== PC 18:1_24:5 ==

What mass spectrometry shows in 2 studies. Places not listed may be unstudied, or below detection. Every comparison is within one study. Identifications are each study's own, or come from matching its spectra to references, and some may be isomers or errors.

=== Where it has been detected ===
- PANC-1 cells (Homo sapiens)  1 study
- testis (Mus musculus)  1 study

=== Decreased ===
- human Panc1 pancreatic ductal adenocarcinoma cells | gemcitabine-resistant vs control | 2.6x (n=3)